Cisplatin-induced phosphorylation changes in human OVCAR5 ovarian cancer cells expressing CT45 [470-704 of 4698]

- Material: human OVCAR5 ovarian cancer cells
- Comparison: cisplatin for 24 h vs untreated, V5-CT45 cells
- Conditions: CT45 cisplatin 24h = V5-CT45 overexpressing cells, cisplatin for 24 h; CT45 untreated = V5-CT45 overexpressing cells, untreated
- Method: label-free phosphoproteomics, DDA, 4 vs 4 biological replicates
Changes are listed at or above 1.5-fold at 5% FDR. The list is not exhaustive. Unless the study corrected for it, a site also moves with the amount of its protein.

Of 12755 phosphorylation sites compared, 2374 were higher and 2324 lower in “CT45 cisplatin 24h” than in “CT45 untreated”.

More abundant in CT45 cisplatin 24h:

| gene | residue | accession | name | factor |
| --- | --- | --- | --- | --- |
| TNS3 | S877 | Q68CZ2 | Tensin-3 | 5.7-fold |
| RALGAPA2 | S820 | Q2PPJ7 | Ral GTPase-activating protein subunit alpha-2 | 5.7-fold |
| SRSF7 | S231 | Q16629 | Serine/arginine-rich splicing factor 7 | 5.7-fold |
| LEO1 | T629 | Q8WVC0 | RNA polymerase-associated protein LEO1 | 5.7-fold |
| RPRD2 | S356 | Q5VT52 | Regulation of nuclear pre-mRNA domain-containing protein 2 | 5.6-fold |
| SAP30L | S93 | Q9HAJ7 | Histone deacetylase complex subunit SAP30L | 5.6-fold |
| ITPRID2 | S1152 | P28290 | Protein ITPRID2 | 5.6-fold |
| SRSF1 | S201 | Q07955 | Serine/arginine-rich splicing factor 1 | 5.6-fold |
| PCYT1A | S347 | P49585 | Choline-phosphate cytidylyltransferase A | 5.6-fold |
| CAVIN2 | S203 | O95810 | Caveolae-associated protein 2 | 5.6-fold |
| CAVIN2 | S204 | O95810 | Caveolae-associated protein 2 | 5.6-fold |
| MTA3 | S428 | Q9BTC8 | Metastasis-associated protein MTA3 | 5.6-fold |
| ITGB4 | S1518 | P16144 | Integrin beta-4 | 5.6-fold |
| DTNBP1 | S321 | Q96EV8 | Dysbindin | 5.5-fold |
| SF3B1 | S322 | O75533 | Splicing factor 3B subunit 1 | 5.5-fold |
| MTA3 | S430 | Q9BTC8 | Metastasis-associated protein MTA3 | 5.5-fold |
| VCPIP1 | S998 | Q96JH7 | Deubiquitinating protein VCPIP1 | 5.5-fold |
| DYNC1LI1 | T513 | Q9Y6G9 | Cytoplasmic dynein 1 light intermediate chain 1 | 5.5-fold |
| C2orf49 | T198 | Q9BVC5 | Ashwin | 5.5-fold |
| RIF1 | T409 | Q5UIP0 | Telomere-associated protein RIF1 | 5.4-fold |
| TRIM56 | S471 | Q9BRZ2 | E3 ubiquitin-protein ligase TRIM56 | 5.4-fold |
| CAP2 | S301 | P40123 | Adenylyl cyclase-associated protein 2 | 5.4-fold |
| AHCTF1 | S1160 | Q8WYP5 | Protein ELYS | 5.3-fold |
| AGFG1 | T177 | P52594 | Arf-GAP domain and FG repeat-containing protein 1 | 5.3-fold |
| TP53BP1 | T1756 | Q12888 | TP53-binding protein 1 | 5.3-fold |
| CTTN | S405 | Q14247 | Src substrate cortactin | 5.3-fold |
| RIPOR1 | T355 | Q6ZS17 | Rho family-interacting cell polarization regulator 1 | 5.3-fold |
| NPM1 | S218 | P06748 | Nucleophosmin | 5.3-fold |
| TPRN | S362 | Q4KMQ1 | Taperin | 5.3-fold |
| OGFR | S361 | Q9NZT2 | Opioid growth factor receptor | 5.3-fold |
| FRMD3 | S368 | A2A2Y4 | FERM domain-containing protein 3 | 5.3-fold |
| HIRIP3 | S372 | Q9BW71 | HIRA-interacting protein 3 | 5.3-fold |
| RNF169 | S249 | Q8NCN4 | E3 ubiquitin-protein ligase RNF169 | 5.3-fold |
| ITPRID2 | T1168 | P28290 | Protein ITPRID2 | 5.3-fold |
| BLOC1S3 | T63 | Q6QNY0 | Biogenesis of lysosome-related organelles complex 1 subunit 3 | 5.2-fold |
| DTNB | S531 | O60941 | Dystrobrevin beta | 5.2-fold |
| CHD2 | S1373 | O14647 | Chromodomain-helicase-DNA-binding protein 2 | 5.2-fold |
| PTBP1 | S141 | P26599 | Polypyrimidine tract-binding protein 1 | 5.2-fold |
| SOX9 | T236 | P48436 | Transcription factor SOX-9 | 5.2-fold |
| RBBP8NL | S254 | Q8NC74 | RBBP8 N-terminal-like protein | 5.2-fold |
| GRB7 | S81 | Q14451 | Growth factor receptor-bound protein 7 | 5.2-fold |
| NDRG1 | S333 | Q92597 | Protein NDRG1 | 5.1-fold |
| SENP3 | S181 | Q9H4L4 | Sentrin-specific protease 3 | 5.1-fold |
| ZFC3H1 | S809 | O60293 | Zinc finger C3H1 domain-containing protein | 5.1-fold |
| ASF1A | S165 | Q9Y294 | Histone chaperone ASF1A | 5.1-fold |
| FRMD4B | S608 | Q9Y2L6 | FERM domain-containing protein 4B | 5.1-fold |
| EEPD1 | S21 | Q7L9B9 | Endonuclease/exonuclease/phosphatase family domain-containing protein 1 | 5.1-fold |
| NUP153 | S334 and/or S338 | P49790 | Nuclear pore complex protein Nup153 | 5.1-fold |
| SRRM2 | T1453 | Q9UQ35 | Serine/arginine repetitive matrix protein 2 | 5.1-fold |
| TOP2B | S1413 | Q02880 | DNA topoisomerase 2-beta | 5.1-fold |
| KDM2B | S474 and/or S477 | Q8NHM5 | Lysine-specific demethylase 2B | 5-fold |
| RPRD1B | S164 | Q9NQG5 | Regulation of nuclear pre-mRNA domain-containing protein 1B | 5-fold |
| HSF1 | S307 | Q00613 | Heat shock factor protein 1 | 5-fold |
| ITPRID2 | S1174 | P28290 | Protein ITPRID2 | 5-fold |
| CASC3 | S45 | O15234 | Protein CASC3 | 4.9-fold |
| SRSF1 | S199 | Q07955 | Serine/arginine-rich splicing factor 1 | 4.9-fold |
| FIP1L1 | S500 | Q6UN15 | Pre-mRNA 3'-end-processing factor FIP1 | 4.9-fold |
| CLMN | S635 | Q96JQ2 | Calmin | 4.9-fold |
| RIF1 | S1693 | Q5UIP0 | Telomere-associated protein RIF1 | 4.9-fold |

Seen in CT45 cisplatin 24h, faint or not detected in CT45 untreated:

| gene | residue | protein id | protein | replicates detected |
| --- | --- | --- | --- | --- |
| N4BP1 | S150 | O75113 | NEDD4-binding protein 1 | 4/4 |
| KDM2B | S975 and/or S979 | Q8NHM5 | Lysine-specific demethylase 2B | 4/4 |
| PLPP6 | S26 | Q8IY26 | Polyisoprenoid diphosphate/phosphate phosphohydrolase PLPP6 | 4/4 |
| SRRM2 | S1731 | Q9UQ35 | Serine/arginine repetitive matrix protein 2 | 4/4 |
| KDM3B | S779 | Q7LBC6 | Lysine-specific demethylase 3B | 4/4 |
| RIF1 | S1162 | Q5UIP0 | Telomere-associated protein RIF1 | 4/4 |
| CDC25C | S38 and/or T48 | P30307 | M-phase inducer phosphatase 3 | 4/4 |
| TMEM237 | S106 | Q96Q45 | Transmembrane protein 237 | 4/4 |
| RIF1 | S2230 | Q5UIP0 | Telomere-associated protein RIF1 | 4/4 |
| TJP3 | S378 | O95049 | Tight junction protein ZO-3 | 4/4 |
| RERE | S692 | Q9P2R6 | Arginine-glutamic acid dipeptide repeats protein | 4/4 |
| ZC3HC1 | T28 | Q86WB0 | Zinc finger C3HC-type protein 1 | 4/4 |
| MAP4K4 | S580 | O95819 | Mitogen-activated protein kinase kinase kinase kinase 4 | 4/4 |
| EPB41L1 | S44 | Q9H4G0 | Band 4.1-like protein 1 | 4/4 |
| AP1AR | S148 | Q63HQ0 | AP-1 complex-associated regulatory protein | 4/4 |
| BCLAF1 | S757 | Q9NYF8 | Bcl-2-associated transcription factor 1 | 4/4 |
| NCOA7 | S502 | Q8NI08 | Nuclear receptor coactivator 7 | 4/4 |
| NCOA7 | S500 | Q8NI08 | Nuclear receptor coactivator 7 | 4/4 |
| GTF3C1 | S1865 | Q12789 | General transcription factor 3C polypeptide 1 | 4/4 |
| BRCA1 | S1007 and/or S1009 | P38398 | Breast cancer type 1 susceptibility protein | 4/4 |
| CREBBP | T974 | Q92793 | CREB-binding protein | 4/4 |
| CREBBP | S976 | Q92793 | CREB-binding protein | 4/4 |
| BIN1 | T307 | O00499 | Myc box-dependent-interacting protein 1 | 4/4 |
| ZNF280C | S226 | Q8ND82 | Zinc finger protein 280C | 4/4 |
| SNW1 | S402 | Q13573 | SNW domain-containing protein 1 | 4/4 |
| TNS3 | Y780 | Q68CZ2 | Tensin-3 | 4/4 |
| TRIP12 | S161 | Q14669 | E3 ubiquitin-protein ligase TRIP12 | 4/4 |
| RPAP3 | S119 | Q9H6T3 | RNA polymerase II-associated protein 3 | 4/4 |
| DPF2 | S244 | Q92785 | Zinc finger protein ubi-d4 | 4/4 |
| EEPD1 | S16 | Q7L9B9 | Endonuclease/exonuclease/phosphatase family domain-containing protein 1 | 4/4 |
| PBDC1 | S181 | Q9BVG4 | Protein PBDC1 | 4/4 |
| DBN1 | S342 | Q16643 | Drebrin | 4/4 |
| DCAF8 | S129 and/or S130 | Q5TAQ9 | DDB1- and CUL4-associated factor 8 | 4/4 |
| SKI | S343 | P12755 | Ski oncogene | 4/4 |
| SUGT1 | S281 | Q9Y2Z0 | Protein SGT1 homolog | 4/4 |
| ATRX | S788 | P46100 | Transcriptional regulator ATRX | 4/4 |
| SF3B1 | T273 | O75533 | Splicing factor 3B subunit 1 | 4/4 |
| MICALL1 | S418 | Q8N3F8 | MICAL-like protein 1 | 4/4 |
| CLIP1 | S310 | P30622 | CAP-Gly domain-containing linker protein 1 | 4/4 |
| PKN2 | T121 | Q16513 | Serine/threonine-protein kinase N2 | 4/4 |
| COG5 | S197 | Q9UP83 | Conserved oligomeric Golgi complex subunit 5 | 4/4 |
| HPS5 | S437 | Q9UPZ3 | BLOC-2 complex member HPS5 | 4/4 |
| CAMSAP2 | T1279 | Q08AD1 | Calmodulin-regulated spectrin-associated protein 2 | 4/4 |
| PAPOLG | T654 | Q9BWT3 | Poly(A) polymerase gamma | 4/4 |
| ZC3H13 | S1194 | Q5T200 | Zinc finger CCCH domain-containing protein 13 | 4/4 |
| RNF4 | S94 | P78317 | E3 ubiquitin-protein ligase RNF4 | 4/4 |
| ACIN1 | T254 | Q9UKV3 | Apoptotic chromatin condensation inducer in the nucleus | 4/4 |
| FOXO1 | S319 | Q12778 | Forkhead box protein O1 | 4/4 |
| CABLES1 | S311 and/or S313 | Q8TDN4 | CDK5 and ABL1 enzyme substrate 1 | 4/4 |
| EPN1 | T464 | Q9Y6I3 | Epsin-1 | 4/4 |
| PAM | S942 | P19021 | Peptidyl-glycine alpha-amidating monooxygenase | 4/4 |
| SYNRG | S223 | Q9UMZ2 | Synergin gamma | 4/4 |
| ANLN | S99 | Q9NQW6 | Anillin | 4/4 |
| ATG13 | S355 | O75143 | Autophagy-related protein 13 | 4/4 |
| BCAS3 | S480 | Q9H6U6 | BCAS3 microtubule associated cell migration factor | 4/4 |
| CAAP1 | S94 | Q9H8G2 | Caspase activity and apoptosis inhibitor 1 | 4/4 |
| CDR2L | S304 | Q86X02 | Cerebellar degeneration-related protein 2-like | 4/4 |
| MARK2 | T515 | Q7KZI7 | Serine/threonine-protein kinase MARK2 | 4/4 |

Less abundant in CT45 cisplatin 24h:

| gene name | site | accession | protein | factor |
| --- | --- | --- | --- | --- |
| AMOTL2 | S183 | Q9Y2J4 | Angiomotin-like protein 2 | 4.3-fold |
| LRATD2 | S12 | Q96KN1 | Protein LRATD2 | 4.3-fold |
| SLC20A2 | S321 | Q08357 | Sodium-dependent phosphate transporter 2 | 4.3-fold |
| YIF1A | S12 | O95070 | Protein YIF1A | 4.3-fold |
| IMUP | S78 | Q9GZP8 | Immortalization up-regulated protein | 4.3-fold |
| BRPF1 | S844 | P55201 | Peregrin | 4.3-fold |
| NSD2 | S177 | O96028 | Histone-lysine N-methyltransferase NSD2 | 4.3-fold |
| SCEL | S68 | O95171 | Sciellin | 4.2-fold |
| TAB2 | S524 | Q9NYJ8 | TGF-beta-activated kinase 1 and MAP3K7-binding protein 2 | 4.2-fold |
| MET | S966 | P08581 | Hepatocyte growth factor receptor | 4.2-fold |
| LARP4 | S647 | Q71RC2 | La-related protein 4 | 4.2-fold |
| ARHGAP29 | S930 | Q52LW3 | Rho GTPase-activating protein 29 | 4.2-fold |
| RPS17 | S113 | P08708 | Small ribosomal subunit protein eS17 | 4.2-fold |
| KAT7 | S205 | O95251 | Histone acetyltransferase KAT7 | 4.2-fold |
| TREX1 | S167 | Q9NSU2 | Three-prime repair exonuclease 1 | 4.1-fold |
| ACIN1 | S863 | Q9UKV3 | Apoptotic chromatin condensation inducer in the nucleus | 4.1-fold |
| BAZ1B | S345 | Q9UIG0 | Tyrosine-protein kinase BAZ1B | 4.1-fold |
| PRAG1 | S878 | Q86YV5 | Inactive tyrosine-protein kinase PRAG1 | 4.1-fold |
| LATS1 | S613 | O95835 | Serine/threonine-protein kinase LATS1 | 4.1-fold |
| NCOR1 | S1195 | O75376 | Nuclear receptor corepressor 1 | 4.1-fold |
| CEP170 | S446 | Q5SW79 | Centrosomal protein of 170 kDa | 4.1-fold |
| MOB1A | S2 | Q9H8S9 | MOB kinase activator 1A | 4.1-fold |
| UBE2T | S184 | Q9NPD8 | Ubiquitin-conjugating enzyme E2 T | 4.1-fold |
| DLG1 | S158 | Q12959 | Disks large homolog 1 | 4.1-fold |
| AHNAK | S5577 | Q09666 | Neuroblast differentiation-associated protein AHNAK | 4.1-fold |
| RANBP2/RGPD4/RGPD5 | S2510 | P49792 | E3 SUMO-protein ligase RanBP2 | 4.1-fold |
| PCBP2 | S173 | Q15366 | Poly(rC)-binding protein 2 | 4.1-fold |
| HAPSTR1 | S167 | Q14CZ0 | HUWE1-associated protein modifying stress responses 1 | 4-fold |
| TMEM201 | S454 | Q5SNT2 | Transmembrane protein 201 | 4-fold |
| OR10C1 | S229 | Q96KK4 | Olfactory receptor 10C1 | 4-fold |
| ERBIN | S857 | Q96RT1 | Erbin | 4-fold |
| SYNRG | S752 | Q9UMZ2 | Synergin gamma | 4-fold |
| PRRC2A | S1110 | P48634 | Protein PRRC2A | 4-fold |
| PCBP1 | S173 | Q15365 | Poly(rC)-binding protein 1 | 4-fold |
| KLF16 | S52 | Q9BXK1 | Krueppel-like factor 16 | 4-fold |
| GIGYF2 | S650 | Q6Y7W6 | GRB10-interacting GYF protein 2 | 4-fold |
| KIAA1143 | S146 | Q96AT1 | Uncharacterized protein KIAA1143 | 4-fold |
| SMARCA4 | S1382 | P51532 | SWI/SNF-related matrix-associated actin-dependent regulator of chromatin subfamily A member 4 | 4-fold |
| SRRM1 | S638 | Q8IYB3 | Serine/arginine repetitive matrix protein 1 | 4-fold |
| MDC1 | S780 | Q14676 | Mediator of DNA damage checkpoint protein 1 | 3.9-fold |
| MTOR | S1261 | P42345 | Serine/threonine-protein kinase mTOR | 3.9-fold |
| NAA30 | S196 | Q147X3 | N-alpha-acetyltransferase 30 | 3.9-fold |
| ZNF609 | S1055 | O15014 | Zinc finger protein 609 | 3.9-fold |
| AHNAK2 | S1418 | Q8IVF2 | Protein AHNAK2 | 3.9-fold |
| RIF1 | S1454 | Q5UIP0 | Telomere-associated protein RIF1 | 3.9-fold |
| MISP | S675 | Q8IVT2 | Mitotic interactor and substrate of PLK1 | 3.9-fold |
| RNFT2 | S125 | Q96EX2 | E3 ubiquitin-protein ligase RNFT2 | 3.9-fold |
| ITGA3 | S1042 | P26006 | Integrin alpha-3 | 3.9-fold |
| PPME1 | S42 | Q9Y570 | Protein phosphatase methylesterase 1 | 3.9-fold |
| EHBP1 | S751 | Q8NDI1 | EH domain-binding protein 1 | 3.9-fold |
| DCBLD2 | S599 | Q96PD2 | Discoidin, CUB and LCCL domain-containing protein 2 | 3.9-fold |
| RPL18A | S123 | Q02543 | Large ribosomal subunit protein eL20 | 3.9-fold |
| ZNF652 | S380 | Q9Y2D9 | Zinc finger protein 652 | 3.9-fold |
| RSF1 | S748 | Q96T23 | Remodeling and spacing factor 1 | 3.9-fold |
| ZC3H13 | S1191 | Q5T200 | Zinc finger CCCH domain-containing protein 13 | 3.8-fold |
| ZNRF2 | S145 and/or S151 | Q8NHG8 | E3 ubiquitin-protein ligase ZNRF2 | 3.8-fold |
| TAB2 | S582 | Q9NYJ8 | TGF-beta-activated kinase 1 and MAP3K7-binding protein 2 | 3.8-fold |
| EEF1D | S60 | P29692 | Elongation factor 1-delta | 3.8-fold |
| SRSF4/SRSF5/SRSF6 | S112 | Q08170 | Serine/arginine-rich splicing factor 4 | 3.8-fold |

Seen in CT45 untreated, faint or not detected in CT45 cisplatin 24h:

| gene | site | accession | protein | replicates detected |
| --- | --- | --- | --- | --- |
| ITPR3 | S1843 | Q14573 | Inositol 1,4,5-trisphosphate-gated calcium channel ITPR3 | 4/4 |
| MOSPD2 | S283 | Q8NHP6 | Motile sperm domain-containing protein 2 | 4/4 |
| STBD1 | S211 | O95210 | Starch-binding domain-containing protein 1 | 4/4 |
| AHNAK | S819 | Q09666 | Neuroblast differentiation-associated protein AHNAK | 4/4 |
| GNL3L | S465 | Q9NVN8 | Guanine nucleotide-binding protein-like 3-like protein | 4/4 |
| MEAK7 | S11 | Q6P9B6 | MTOR-associated protein MEAK7 | 4/4 |
| AK2 | S4 | P54819 | Adenylate kinase 2, mitochondrial | 4/4 |
| RFX5 | S356 | P48382 | DNA-binding protein RFX5 | 4/4 |
| AKAP12 | S514 | Q02952 | A-kinase anchor protein 12 | 4/4 |
| GTF2I | S16 | P78347 | General transcription factor II-I | 4/4 |
| EIF1 | S9 | P41567 | Eukaryotic translation initiation factor 1 | 4/4 |
| METAP2 | S74 | P50579 | Methionine aminopeptidase 2 | 4/4 |
| COIL | S487 | P38432 | Coilin | 4/4 |
| FANCM | S832 | Q8IYD8 | Fanconi anemia group M protein | 4/4 |
| ZC3H12C | S517 | Q9C0D7 | Probable ribonuclease ZC3H12C | 4/4 |
| COPS8 | S175 | Q99627 | COP9 signalosome complex subunit 8 | 4/4 |
| KIF24 | S1275 | Q5T7B8 | Kinesin-like protein KIF24 | 4/4 |
| ESPNL | S786 | Q6ZVH7 | Espin-like protein | 4/4 |
| DOCK8 | S904 | Q8NF50 | Dedicator of cytokinesis protein 8 | 4/4 |
| SH3KBP1 | S79 | Q96B97 | SH3 domain-containing kinase-binding protein 1 | 4/4 |
| DGKZ | S781 | Q13574 | Diacylglycerol kinase zeta | 4/4 |
| ATG2B | S497 | Q96BY7 | Autophagy-related protein 2 homolog B | 4/4 |
| PLEC | T4030 | Q15149 | Plectin | 4/4 |
| CHERP | S904 | Q8IWX8 | Calcium homeostasis endoplasmic reticulum protein | 4/4 |
| MBOAT7 | S284 | Q96N66 | Membrane-bound acylglycerophosphatidylinositol O-acyltransferase MBOAT7 | 4/4 |
| MARCHF7 | S32 | Q9H992 | E3 ubiquitin-protein ligase MARCHF7 | 4/4 |
| DAG1 | T790 | Q14118 | Dystroglycan 1 | 4/4 |
| BCAR3 | S370 | O75815 | Breast cancer anti-estrogen resistance protein 3 | 4/4 |
| ZNF148 | S412 | Q9UQR1 | Zinc finger protein 148 | 4/4 |
| VPS13C | T869 | Q709C8 | Intermembrane lipid transfer protein VPS13C | 4/4 |
| ERRFI1 | S337 | Q9UJM3 | ERBB receptor feedback inhibitor 1 | 4/4 |
| DARS2 | S242 | Q6PI48 | Aspartate--tRNA ligase, mitochondrial | 4/4 |
| LRCH3 | S324 | Q96II8 | DISP complex protein LRCH3 | 4/4 |
| AKAP12 | S483 | Q02952 | A-kinase anchor protein 12 | 4/4 |
| SLC20A2 | S351 | Q08357 | Sodium-dependent phosphate transporter 2 | 4/4 |
| SHTN1 | S467 | A0MZ66 | Shootin-1 | 4/4 |
| STX7 | S2 | O15400 | Syntaxin-7 | 4/4 |
| KIF14 | S1292 | Q15058 | Kinesin-like protein KIF14 | 4/4 |
| NUP210 | S1877 | Q8TEM1 | Nuclear pore membrane glycoprotein 210 | 4/4 |
| ERBIN | S569 | Q96RT1 | Erbin | 4/4 |
| CLMN | S301 | Q96JQ2 | Calmin | 4/4 |
| AHNAK | S4908 | Q09666 | Neuroblast differentiation-associated protein AHNAK | 4/4 |
| BIRC6 | S449 | Q9NR09 | Dual E2 ubiquitin-conjugating enzyme/E3 ubiquitin-protein ligase BIRC6 | 4/4 |
| RYBP | S227 | Q8N488 | RING1 and YY1-binding protein | 4/4 |
| EIF4B | S518 | P23588 | Eukaryotic translation initiation factor 4B | 4/4 |
| CHERP | S902 | Q8IWX8 | Calcium homeostasis endoplasmic reticulum protein | 4/4 |
| METTL6 | S274 | Q8TCB7 | tRNA N(3)-cytidine methyltransferase METTL6 | 4/4 |
| NECTIN3 | S469 | Q9NQS3 | Nectin-3 | 4/4 |
| NFATC2 | S859 | Q13469 | Nuclear factor of activated T-cells, cytoplasmic 2 | 4/4 |
| PATJ | T335 | Q8NI35 | InaD-like protein | 4/4 |
| SPRED1 | S238 | Q7Z699 | Sprouty-related, EVH1 domain-containing protein 1 | 4/4 |
| DNAJC9 | S109 | Q8WXX5 | DnaJ homolog subfamily C member 9 | 4/4 |
| FGD6 | S410 | Q6ZV73 | FYVE, RhoGEF and PH domain-containing protein 6 | 4/4 |
| C2CD3 | S1606 | Q4AC94 | C2 domain-containing protein 3 | 4/4 |
| ZBTB18 | S214 | Q99592 | Zinc finger and BTB domain-containing protein 18 | 4/4 |
| DBF4 | S508 | Q9UBU7 | Protein DBF4 homolog A | 4/4 |
| CRAMP1 | S307 | Q96RY5 | Protein cramped-like | 4/4 |
| AHNAK | S440 | Q09666 | Neuroblast differentiation-associated protein AHNAK | 4/4 |
| APRT | S30 | P07741 | Adenine phosphoribosyltransferase | 4/4 |